## Protein abundance in human IMR-32 neuroblastoma cells carrying a control shRNA (1 to 395 of 3165)

IMR-32 is a neuroblastoma cell line derived from a childhood tumour of the sympathoadrenal lineage of the neural crest. These cells were stably transduced with a lentiviral non-targeting control shRNA and grown in standard serum-containing medium before whole-cell lysates were analysed by label-free mass spectrometry. They served as the control for a study silencing PHLDA1, a pleckstrin homology-like protein strongly induced when the cells are treated with anti-GD2 ganglioside antibodies.

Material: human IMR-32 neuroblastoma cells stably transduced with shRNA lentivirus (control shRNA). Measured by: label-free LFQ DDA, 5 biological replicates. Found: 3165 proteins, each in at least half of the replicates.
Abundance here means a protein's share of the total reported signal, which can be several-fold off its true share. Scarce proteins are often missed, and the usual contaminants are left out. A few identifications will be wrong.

ACTB (Actin, cytoplasmic 1): 2.4%; H2BC4/H2BC14/H2BC15/… (Histone H2B type 1-C/E/F/G/I): 2.1%; GAPDH (Glyceraldehyde-3-phosphate dehydrogenase): 1.7%; EEF1A1/EEF1A1P5 (Elongation factor 1-alpha 1): 1.4%; H2AC18/H2AC20 (Histone H2A type 2-A): 1.4%; PPIA (Peptidyl-prolyl cis-trans isomerase A): 1.3%; NME2 (Nucleoside diphosphate kinase B): 1.1%; HSP90AA1 (Heat shock protein HSP 90-alpha): 0.99%; CSE1L (Exportin-2): 0.93%; TUBB2B (Tubulin beta-2B chain): 0.9%; TUBA1A (Tubulin alpha-1A chain): 0.87%; TMSB10 (Thymosin beta-10): 0.78%; HSP90AB1 (Heat shock protein HSP 90-beta): 0.65%; TUBB4B (Tubulin beta-4B chain): 0.65%; NPM1 (Nucleophosmin): 0.64%; HSPA8 (Heat shock cognate 71 kDa protein): 0.58%; HNRNPA1/HNRNPA1L2/HNRNPA1L3 (Heterogeneous nuclear ribonucleoprotein A1): 0.57%; HNRNPA2B1 (Heterogeneous nuclear ribonucleoproteins A2/B1): 0.56%; PKM (Pyruvate kinase PKM): 0.51%; TPI1 (Triosephosphate isomerase): 0.5%; HMGB1/HMGB1P1 (High mobility group protein B1): 0.49%; UCHL1 (Ubiquitin carboxyl-terminal hydrolase isozyme L1): 0.48%; PRDX1 (Peroxiredoxin-1): 0.44%; LDHB (L-lactate dehydrogenase B chain): 0.44%; TUBB (Tubulin beta chain): 0.43%.
HNRNPU (Heterogeneous nuclear ribonucleoprotein U): 0.42%; TUBA1B (Tubulin alpha-1B chain): 0.41%; ERH (Enhancer of rudimentary homolog): 0.38%; CFL1 (Cofilin-1): 0.37%; GSTP1 (Glutathione S-transferase P): 0.37%; HNRNPK (Heterogeneous nuclear ribonucleoprotein K): 0.37%; LDHA (L-lactate dehydrogenase A chain): 0.35%; TMSB4X (Thymosin beta-4): 0.35%; YWHAE (14-3-3 protein epsilon): 0.35%; HSPD1 (60 kDa heat shock protein, mitochondrial): 0.34%; PEBP1 (Phosphatidylethanolamine-binding protein 1): 0.33%; H4C1 (Histone H4): 0.33%; MDH2 (Malate dehydrogenase, mitochondrial): 0.33%; RAN (GTP-binding nuclear protein Ran): 0.32%; CKB (Creatine kinase B-type): 0.31%; RPS27A (Ubiquitin-ribosomal protein eS31 fusion protein): 0.31%; H2BC21/H2BC3/H2BC17 (Histone H2B type 2-E): 0.31%; ENO1 (Alpha-enolase): 0.3%; ATP5F1B (ATP synthase F(1) complex subunit beta, mitochondrial): 0.3%; TUBB8 (Tubulin beta-8 chain): 0.3%; EIF5A/EIF5AL1/EIF5A2 (Eukaryotic translation initiation factor 5A-1): 0.28%; H1-2 (Histone H1.2): 0.28%; FABP5 (Fatty acid-binding protein 5): 0.26%; HNRNPD (Heterogeneous nuclear ribonucleoprotein D0): 0.26%; HSPE1 (10 kDa heat shock protein, mitochondrial): 0.26%.
POP1 (Ribonucleases P/MRP protein subunit POP1): 0.26%; PFN1 (Profilin-1): 0.26%; HNRNPC (Heterogeneous nuclear ribonucleoprotein C): 0.25%; PTMA (Prothymosin alpha): 0.24%; SET/SETSIP (Protein SET): 0.24%; CALM3/CALM2/CALM1 (Calmodulin-3): 0.24%; SOD1 (Superoxide dismutase [Cu-Zn]): 0.24%; PCBP2 (Poly(rC)-binding protein 2): 0.23%; FSCN1 (Fascin): 0.22%; PTGES3 (Prostaglandin E synthase 3): 0.22%; RPLP1 (Large ribosomal subunit protein P1): 0.22%; HNRNPH1 (Heterogeneous nuclear ribonucleoprotein H): 0.22%; SFPQ (Splicing factor, proline- and glutamine-rich): 0.22%; HNRNPAB (Heterogeneous nuclear ribonucleoprotein A/B): 0.21%; RPLP2 (Large ribosomal subunit protein P2): 0.21%; RPSA (Small ribosomal subunit protein uS2): 0.2%; HMGB2 (High mobility group protein B2): 0.2%; DDX17 (Probable ATP-dependent RNA helicase DDX17): 0.2%; EEF2 (Elongation factor 2): 0.19%; IGSF3 (Immunoglobulin superfamily member 3): 0.19%; MIF (Macrophage migration inhibitory factor): 0.19%; ALDOA (Fructose-bisphosphate aldolase A): 0.19%; HNRNPA3 (Heterogeneous nuclear ribonucleoprotein A3): 0.19%; EEF1B2 (Elongation factor 1-beta): 0.19%; NCL (Nucleolin): 0.19%.
RACK1 (Small ribosomal subunit protein RACK1): 0.18%; YWHAZ (14-3-3 protein zeta/delta): 0.18%; TXN (Thioredoxin): 0.18%; HSP90AB2P (Putative heat shock protein HSP 90-beta 2): 0.18%; NONO (Non-POU domain-containing octamer-binding protein): 0.18%; C1QBP (Complement component 1 Q subcomponent-binding protein, mitochondrial): 0.18%; RPS12 (Small ribosomal subunit protein eS12): 0.18%; YBX1 (Y-box-binding protein 1): 0.18%; CEP170 (Centrosomal protein of 170 kDa): 0.17%; RPS3 (Small ribosomal subunit protein uS3): 0.17%; ANP32A (Acidic leucine-rich nuclear phosphoprotein 32 family member A): 0.17%; SRSF7 (Serine/arginine-rich splicing factor 7): 0.17%; ASS1 (Argininosuccinate synthase): 0.17%; EIF4A3 (Eukaryotic initiation factor 4A-III): 0.17%; ATP5F1A (ATP synthase F(1) complex subunit alpha, mitochondrial): 0.16%; SNRPE (Small nuclear ribonucleoprotein E): 0.16%; PRDX2 (Peroxiredoxin-2): 0.16%; RPLP0/RPLP0P6 (Large ribosomal subunit protein uL10): 0.16%; NAP1L1 (Nucleosome assembly protein 1-like 1): 0.16%; HSPA4 (Heat shock 70 kDa protein 4): 0.16%; RANBP1 (Ran-specific GTPase-activating protein): 0.16%; PPIB (Peptidyl-prolyl cis-trans isomerase B): 0.15%; HSP90B1 (Endoplasmin): 0.15%; HNRNPL (Heterogeneous nuclear ribonucleoprotein L): 0.15%; PA2G4 (Proliferation-associated protein 2G4): 0.15%.
C2orf81 (Uncharacterized protein C2orf81): 0.15%; RPS4X (Small ribosomal subunit protein eS4, X isoform): 0.15%; MATR3 (Matrin-3): 0.14%; TRIM28 (Transcription intermediary factor 1-beta): 0.14%; H2AZ2/H2AZ1 (Histone H2A.V): 0.14%; HNRNPH3 (Heterogeneous nuclear ribonucleoprotein H3): 0.14%; SERBP1 (SERPINE1 mRNA-binding protein 1): 0.14%; HNRNPA0 (Heterogeneous nuclear ribonucleoprotein A0): 0.14%; PDIA3 (Protein disulfide-isomerase A3): 0.14%; PHB1 (Prohibitin 1): 0.14%; RPL30 (Large ribosomal subunit protein eL30): 0.14%; CCT3 (T-complex protein 1 subunit gamma): 0.14%; EIF4A1 (Eukaryotic initiation factor 4A-I): 0.14%; PHB2 (Prohibitin-2): 0.14%; RPS7 (Small ribosomal subunit protein eS7): 0.14%; PGK1 (Phosphoglycerate kinase 1): 0.14%; DDX39B (Spliceosome RNA helicase DDX39B): 0.13%; CRMP1 (Dihydropyrimidinase-related protein 1): 0.13%; HSPA9 (Stress-70 protein, mitochondrial): 0.13%; FUBP1 (Far upstream element-binding protein 1): 0.13%; YWHAG (14-3-3 protein gamma): 0.13%; VCP (Transitional endoplasmic reticulum ATPase): 0.13%; ILF3 (Interleukin enhancer-binding factor 3): 0.13%; EEF1G (Elongation factor 1-gamma): 0.13%; DDX1 (ATP-dependent RNA helicase DDX1): 0.13%.
DPYSL2 (Dihydropyrimidinase-related protein 2): 0.13%; DYNC1H1 (Cytoplasmic dynein 1 heavy chain 1): 0.13%; SRSF3 (Serine/arginine-rich splicing factor 3): 0.12%; ALYREF (THO complex subunit 4): 0.12%; RPS10: 0.12%; CALR (Calreticulin): 0.12%; HNRNPM (Heterogeneous nuclear ribonucleoprotein M): 0.12%; RPS18 (Small ribosomal subunit protein uS13): 0.12%; PRDX3 (Thioredoxin-dependent peroxide reductase, mitochondrial): 0.12%; RPL5 (Large ribosomal subunit protein uL18): 0.12%; RPL11 (Large ribosomal subunit protein uL5): 0.12%; SRSF2 (Serine/arginine-rich splicing factor 2): 0.12%; VIM (Vimentin): 0.12%; NACA (Nascent polypeptide-associated complex subunit alpha, muscle-specific form): 0.12%; RPL23 (Large ribosomal subunit protein uL14): 0.12%; PGAM1 (Phosphoglycerate mutase 1): 0.12%; ARHGDIA (Rho GDP-dissociation inhibitor 1): 0.12%; CS (Citrate synthase, mitochondrial): 0.12%; CANX (Calnexin): 0.12%; IGF2BP1 (Insulin-like growth factor 2 mRNA-binding protein 1): 0.12%; ILF2 (Interleukin enhancer-binding factor 2): 0.12%; H1-5 (Histone H1.5): 0.12%; SYNCRIP (Heterogeneous nuclear ribonucleoprotein Q): 0.11%; SLC25A3 (Solute carrier family 25 member 3): 0.11%; RPS5 (Small ribosomal subunit protein uS7): 0.11%.
RPL12 (Large ribosomal subunit protein uL11): 0.11%; ST13 (Hsc70-interacting protein): 0.11%; FUS (RNA-binding protein FUS): 0.11%; ELAVL4 (ELAV-like protein 4): 0.11%; YWHAQ (14-3-3 protein theta): 0.11%; MACROH2A1 (Core histone macro-H2A.1): 0.11%; RPS3A (Small ribosomal subunit protein eS1): 0.11%; BASP1 (Brain acid soluble protein 1): 0.11%; ACAT2 (Acetyl-CoA acetyltransferase, cytosolic): 0.11%; RPL38 (Large ribosomal subunit protein eL38): 0.11%; PTBP1 (Polypyrimidine tract-binding protein 1): 0.11%; PCBP1 (Poly(rC)-binding protein 1): 0.11%; XRCC6 (X-ray repair cross-complementing protein 6): 0.1%; RPL22 (Large ribosomal subunit protein eL22): 0.1%; STIP1 (Stress-induced-phosphoprotein 1): 0.1%; PAICS (Bifunctional phosphoribosylaminoimidazole carboxylase/phosphoribosylaminoimidazole succinocarboxamide synthetase): 0.1%; PARP1 (Poly [ADP-ribose] polymerase 1): 0.1%; TUBB6 (Tubulin beta-6 chain): 0.1%; PFN2 (Profilin-2): 0.1%; RBBP4 (Histone-binding protein RBBP4): 0.1%; SLC25A6 (ADP/ATP translocase 3): 0.1%; RBMX (RNA-binding motif protein, X chromosome): 0.1%; PPA1 (Inorganic pyrophosphatase): 0.099%; CBX3 (Chromobox protein homolog 3): 0.099%; RPS20 (Small ribosomal subunit protein uS10): 0.098%.
HMGA1 (High mobility group protein HMG-I/HMG-Y): 0.098%; TMPO (Lamina-associated polypeptide 2, isoform alpha): 0.098%; PRDX6 (Peroxiredoxin-6): 0.097%; HSPA5 (Endoplasmic reticulum chaperone BiP): 0.097%; SNRPD3 (Small nuclear ribonucleoprotein Sm D3): 0.095%; HNRNPDL (Heterogeneous nuclear ribonucleoprotein D-like): 0.095%; CYCS (Cytochrome c): 0.095%; RBM3 (RNA-binding protein 3): 0.095%; RPL10A (Large ribosomal subunit protein uL1): 0.095%; RPS17 (Small ribosomal subunit protein eS17): 0.094%; MAP1B (Microtubule-associated protein 1B): 0.094%; EZR (Ezrin): 0.094%; PWP2 (Periodic tryptophan protein 2 homolog): 0.094%; SRP9 (Signal recognition particle 9 kDa protein): 0.094%; FKBP4 (Peptidyl-prolyl cis-trans isomerase FKBP4): 0.093%; XRCC5 (X-ray repair cross-complementing protein 5): 0.092%; GPI (Glucose-6-phosphate isomerase): 0.092%; RPS16 (Small ribosomal subunit protein uS9): 0.092%; RPS25 (Small ribosomal subunit protein eS25): 0.092%; PHGDH (D-3-phosphoglycerate dehydrogenase): 0.091%; CCT2 (T-complex protein 1 subunit beta): 0.091%; AKR1B1 (Aldo-keto reductase family 1 member B1): 0.089%; RPS13 (Small ribosomal subunit protein uS15): 0.089%; MAT2A (S-adenosylmethionine synthase isoform type-2): 0.089%; LRRC59 (Leucine-rich repeat-containing protein 59): 0.089%.
DTYMK (Thymidylate kinase): 0.089%; P4HB (Protein disulfide-isomerase): 0.089%; RAB6A (Ras-related protein Rab-6A): 0.088%; ANP32B (Acidic leucine-rich nuclear phosphoprotein 32 family member B): 0.088%; GDI2 (Rab GDP dissociation inhibitor beta): 0.088%; FASN (Fatty acid synthase): 0.088%; PABPC1 (Polyadenylate-binding protein 1): 0.088%; CCT8 (T-complex protein 1 subunit theta): 0.087%; STMN1 (Stathmin): 0.087%; PRPF19 (Pre-mRNA-processing factor 19): 0.085%; RPS19 (Small ribosomal subunit protein eS19): 0.085%; DDX5 (Probable ATP-dependent RNA helicase DDX5): 0.085%; RTN4 (Reticulon-4): 0.085%; JPT1 (Jupiter microtubule associated homolog 1): 0.084%; RPL23A (Large ribosomal subunit protein uL23): 0.084%; AKR1A1 (Aldo-keto reductase family 1 member A1): 0.083%; MRPL13 (Large ribosomal subunit protein uL13m): 0.083%; MARCKS (Myristoylated alanine-rich C-kinase substrate): 0.083%; RPL13 (Large ribosomal subunit protein eL13): 0.082%; DBN1 (Drebrin): 0.081%; NUMA1 (Nuclear mitotic apparatus protein 1): 0.081%; ALDOC (Fructose-bisphosphate aldolase C): 0.08%; SRP14 (Signal recognition particle 14 kDa protein): 0.08%; A0A590UK80 (Lethal(3)malignant brain tumor-like protein 1): 0.08%; RPS27 (Small ribosomal subunit protein eS27): 0.08%.
DHX9 (ATP-dependent RNA helicase A): 0.08%; GLO1 (Lactoylglutathione lyase): 0.08%; HSPA6 (Heat shock 70 kDa protein 6): 0.079%; RPS2 (Small ribosomal subunit protein uS5): 0.079%; PPP2R1A (Serine/threonine-protein phosphatase 2A 65 kDa regulatory subunit A alpha isoform): 0.079%; CCT5 (T-complex protein 1 subunit epsilon): 0.079%; SRSF1 (Serine/arginine-rich splicing factor 1): 0.079%; POLA1 (DNA polymerase alpha catalytic subunit): 0.079%; PDIA6 (Protein disulfide-isomerase A6): 0.078%; RPS14 (Small ribosomal subunit protein uS11): 0.078%; UBE2N (Ubiquitin-conjugating enzyme E2 N): 0.078%; VARS1 (Valine--tRNA ligase): 0.077%; BANF1 (Barrier-to-autointegration factor): 0.077%; MT-CO2 (Cytochrome c oxidase subunit 2): 0.077%; DUT (Deoxyuridine 5'-triphosphate nucleotidohydrolase, mitochondrial): 0.077%; ATP5PO (ATP synthase peripheral stalk subunit OSCP, mitochondrial): 0.077%; MTPN (Myotrophin): 0.075%; PCNA (Proliferating cell nuclear antigen): 0.075%; TKT (Transketolase): 0.074%; CCT4 (T-complex protein 1 subunit delta): 0.074%; EEF1A2 (Elongation factor 1-alpha 2): 0.074%; KRI1 (Protein KRI1 homolog): 0.074%; PSMA5 (Proteasome subunit alpha type-5): 0.073%; SCARB2 (Lysosome membrane protein 2): 0.072%; SHMT2 (Serine hydroxymethyltransferase, mitochondrial): 0.072%.
ERC1 (ELKS/Rab6-interacting/CAST family member 1): 0.071%; TBCA (Tubulin-specific chaperone A): 0.071%; RPL21 (Large ribosomal subunit protein eL21): 0.071%; TCP1 (T-complex protein 1 subunit alpha): 0.07%; RPL31 (Large ribosomal subunit protein eL31): 0.07%; DYNLL1 (Dynein light chain 1, cytoplasmic): 0.07%; ADAMTS1 (A disintegrin and metalloproteinase with thrombospondin motifs 1): 0.07%; RAB7A (Ras-related protein Rab-7a): 0.07%; RAC1 (Ras-related C3 botulinum toxin substrate 1): 0.069%; RPL8 (Large ribosomal subunit protein uL2): 0.069%; TUBB3 (Tubulin beta-3 chain): 0.069%; TPT1 (Translationally-controlled tumor protein): 0.068%; NUTF2 (Nuclear transport factor 2): 0.068%; GANAB (Neutral alpha-glucosidase AB): 0.068%; UBA1 (Ubiquitin-like modifier-activating enzyme 1): 0.067%; VPS28 (Vacuolar protein sorting-associated protein 28 homolog): 0.067%; GSTA4 (Glutathione S-transferase A4): 0.066%; CCT6A (T-complex protein 1 subunit zeta): 0.066%; TPM3 (Tropomyosin 3): 0.066%; GARS1 (Glycine--tRNA ligase): 0.066%; AHCY (Adenosylhomocysteinase): 0.066%; U2AF2 (Splicing factor U2AF 65 kDa subunit): 0.065%; GOT2 (Aspartate aminotransferase, mitochondrial): 0.064%; BCAT1 (Branched-chain-amino-acid aminotransferase, cytosolic): 0.064%; ANP32E (Acidic leucine-rich nuclear phosphoprotein 32 family member E): 0.064%.
GNB2 (Guanine nucleotide-binding protein G(I)/G(S)/G(T) subunit beta-2): 0.064%; RPS21 (Small ribosomal subunit protein eS21): 0.064%; CCDC32 (Coiled-coil domain-containing protein 32): 0.064%; NSD3 (Histone-lysine N-methyltransferase NSD3): 0.064%; LMNB1 (Lamin-B1): 0.063%; PPP1CA (Serine/threonine-protein phosphatase PP1-alpha catalytic subunit): 0.063%; CDK6 (Cyclin-dependent kinase 6): 0.063%; ENO2 (Gamma-enolase): 0.063%; PSMA7 (Proteasome subunit alpha type-7): 0.063%; HNRNPR (Heterogeneous nuclear ribonucleoprotein R): 0.063%; APBA2 (Amyloid-beta A4 precursor protein-binding family A member 2): 0.063%; DDX6 (Probable ATP-dependent RNA helicase DDX6): 0.063%; FAM98B (Protein FAM98B): 0.062%; RPS24 (Small ribosomal subunit protein eS24): 0.062%; IDH2 (Isocitrate dehydrogenase [NADP], mitochondrial): 0.062%; RPL9 (Large ribosomal subunit protein uL6): 0.061%; TUFM (Elongation factor Tu, mitochondrial): 0.061%; PFDN2 (Prefoldin subunit 2): 0.061%; VDAC1 (Non-selective voltage-gated ion channel VDAC1): 0.061%; HSPA1B/HSPA1A (Heat shock 70 kDa protein 1B): 0.06%; ACLY (ATP-citrate synthase): 0.06%; FKBP1A (Peptidyl-prolyl cis-trans isomerase FKBP1A): 0.06%; RAB1A (Ras-related protein Rab-1A): 0.06%; KHSRP (Far upstream element-binding protein 2): 0.06%; SNU13 (NHP2-like protein 1): 0.06%.
NASP (Nuclear autoantigenic sperm protein): 0.06%; COX5A (Cytochrome c oxidase subunit 5A, mitochondrial): 0.06%; PRMT1 (Protein arginine N-methyltransferase 1): 0.06%; MDH1 (Malate dehydrogenase, cytoplasmic): 0.059%; CACYBP (Calcyclin-binding protein): 0.059%; AHSA1 (Activator of 90 kDa heat shock protein ATPase homolog 1): 0.059%; PSME3 (Proteasome activator complex subunit 3): 0.059%; SNRNP70 (U1 small nuclear ribonucleoprotein 70 kDa): 0.059%; MAGOH (Protein mago nashi homolog): 0.059%; NUDC (Nuclear migration protein nudC): 0.059%; TFRC (Transferrin receptor protein 1): 0.058%; SSB (Lupus La protein): 0.058%; CCT7 (T-complex protein 1 subunit eta): 0.058%; KHDRBS1 (KH domain-containing, RNA-binding, signal transduction-associated protein 1): 0.058%; CKMT1A (Creatine kinase U-type, mitochondrial): 0.058%; KPNA2 (Importin subunit alpha-1): 0.058%; STRAP (Serine-threonine kinase receptor-associated protein): 0.058%; CPSF6 (Cleavage and polyadenylation specificity factor subunit 6): 0.058%; SMC4 (Structural maintenance of chromosomes protein 4): 0.058%; USP5 (Ubiquitin carboxyl-terminal hydrolase 5): 0.058%; NUDT21 (Cleavage and polyadenylation specificity factor subunit 5): 0.057%; CLIC1 (Chloride intracellular channel protein 1): 0.057%; SNRPD1 (Small nuclear ribonucleoprotein Sm D1): 0.057%; GTF2I (General transcription factor II-I): 0.057%; ARPC4 (Actin-related protein 2/3 complex subunit 4): 0.057%.
ARF4 (ADP-ribosylation factor 4): 0.057%; SUB1 (Activated RNA polymerase II transcriptional coactivator p15): 0.056%; SEPTIN2 (Septin-2): 0.056%; GDI1 (Rab GDP dissociation inhibitor alpha): 0.056%; KIFC1 (Kinesin-like protein KIFC1): 0.055%; FBL (rRNA 2'-O-methyltransferase fibrillarin): 0.055%; BSG (Basigin): 0.055%; RPL3 (Large ribosomal subunit protein uL3): 0.055%; EXOSC2 (Exosome complex component RRP4): 0.054%; RBM8A (RNA-binding protein 8A): 0.054%; ATP1A1 (Sodium/potassium-transporting ATPase subunit alpha-1): 0.054%; RPL29 (Large ribosomal subunit protein eL29): 0.054%; DCHS1 (Protocadherin-16): 0.053%; EIF3H (Eukaryotic translation initiation factor 3 subunit H): 0.053%; RPL10 (Large ribosomal subunit protein uL16): 0.053%; APEX1 (DNA repair nuclease/redox regulator APEX1): 0.053%; HDGF (Hepatoma-derived growth factor): 0.053%; CBX5 (Chromobox protein homolog 5): 0.053%; RPL4 (Large ribosomal subunit protein uL4): 0.053%; RPL17 (Large ribosomal subunit protein uL22): 0.052%; VDAC2 (Non-selective voltage-gated ion channel VDAC2): 0.052%; FH (Fumarate hydratase, mitochondrial): 0.052%; G3BP1 (Ras GTPase-activating protein-binding protein 1): 0.052%; TXNDC5 (Thioredoxin domain-containing protein 5): 0.052%; MCM3 (DNA replication licensing factor MCM3): 0.052%.
DBI (Acyl-CoA-binding protein): 0.052%; ESD (S-formylglutathione hydrolase): 0.052%; BCLAF1 (Bcl-2-associated transcription factor 1): 0.051%; SLC33A1 (Acetyl-coenzyme A transporter 1): 0.051%; HNRNPF (Heterogeneous nuclear ribonucleoprotein F): 0.051%; RPL7A (Large ribosomal subunit protein eL8): 0.051%; COX4I1 (Cytochrome c oxidase subunit 4 isoform 1, mitochondrial): 0.051%; FEN1 (Flap endonuclease 1): 0.051%; UBE2I (SUMO-conjugating enzyme UBC9): 0.051%; DHX36 (ATP-dependent DNA/RNA helicase DHX36): 0.05%; IGF2R (Cation-independent mannose-6-phosphate receptor): 0.05%; SNRPC (U1 small nuclear ribonucleoprotein C): 0.05%; LTA4H (Leukotriene A-4 hydrolase): 0.05%; NARS1 (Asparagine--tRNA ligase, cytoplasmic): 0.05%; PSMB2 (Proteasome subunit beta type-2): 0.05%; KPNB1 (Importin subunit beta-1): 0.05%; EIF4H (Eukaryotic translation initiation factor 4H): 0.05%; HINT1 (Adenosine 5'-monophosphoramidase HINT1): 0.049%; HSPH1 (Heat shock protein 105 kDa): 0.049%; ARL6IP1: 0.049%; SARS1 (Serine--tRNA ligase, cytoplasmic): 0.049%; PDIA4 (Protein disulfide-isomerase A4): 0.049%; CLTC (Clathrin heavy chain 1): 0.049%; GFRA2 (GDNF family receptor alpha-2): 0.049%; TRA2B (Transformer-2 protein homolog beta): 0.048%.
ARF3/ARF1 (ADP-ribosylation factor 3): 0.048%; EEF1D (Elongation factor 1-delta): 0.048%; EFTUD2 (116 kDa U5 small nuclear ribonucleoprotein component): 0.048%; RCN2 (Reticulocalbin-2): 0.048%; DEK (Protein DEK): 0.048%; PSMB5 (Proteasome subunit beta type-5): 0.048%; YWHAB (14-3-3 protein beta/alpha): 0.048%; DAZAP1 (DAZ-associated protein 1): 0.047%; CORO1C (Coronin-1C): 0.047%; LANCL1 (Glutathione S-transferase LANCL1): 0.047%; DDX39A (ATP-dependent RNA helicase DDX39A): 0.047%; RPL26 (Large ribosomal subunit protein uL24): 0.047%; CALU (Calumenin): 0.047%; SPTAN1 (Spectrin alpha chain, non-erythrocytic 1): 0.047%; SSRP1 (FACT complex subunit SSRP1): 0.046%; SNRPB/SNRPN (Small nuclear ribonucleoprotein-associated proteins B and B'): 0.046%; SCRN1 (Secernin-1): 0.046%; SNRPG/SNRPGP15 (Small nuclear ribonucleoprotein G): 0.046%; PTMS (Parathymosin): 0.046%; RPS6 (Small ribosomal subunit protein eS6): 0.046%.

Cytoskeletal actin and tubulins, histones, chaperones and glycolytic enzymes (GAPDH, PKM, TPI1, ENO1, LDHA and LDHB) dominate the top of the list. Neuronal markers rank high as well, including the brain-enriched beta-tubulin TUBB2B, the ubiquitin hydrolase UCHL1 and brain-type creatine kinase CKB, which fits the neural-crest origin of the line.